# A0A287LML9 – Aspartate aminotransferase, Hordeum vulgare

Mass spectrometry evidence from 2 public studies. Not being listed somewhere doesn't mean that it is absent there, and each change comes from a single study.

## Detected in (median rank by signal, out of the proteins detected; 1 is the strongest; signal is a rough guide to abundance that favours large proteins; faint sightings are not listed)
• root: #150 of 1900 (1 study)
• shoot: #240 of 1800 (1 study)

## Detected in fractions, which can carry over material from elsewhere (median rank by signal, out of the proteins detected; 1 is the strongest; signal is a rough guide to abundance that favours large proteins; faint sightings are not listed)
• root tip, chromosome-depleted fraction: #330 of 4200 (1 study)
• root tip, chromosomes: #360 of 3400 (1 study)